**Rattus norvegicus Immunoglobulin superfamily containing leucine-rich repeat protein 2 (Islr2) [M0R4G0]**

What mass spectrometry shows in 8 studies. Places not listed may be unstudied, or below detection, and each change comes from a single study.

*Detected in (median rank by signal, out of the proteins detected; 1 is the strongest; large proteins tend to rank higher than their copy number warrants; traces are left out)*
* cortical neurons | #1400 of 3300 (2 studies, 1300 to 1500)
* hippocampus | #3200 of 6800 (4 studies, 2700 to 4300)
* frontal cortex | #3800 of 6700 (1 study)

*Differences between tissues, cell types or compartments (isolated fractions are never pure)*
* Rattus norvegicus brain; synaptic vesicle fraction vs synaptosome fraction: 2.9x higher (n=3)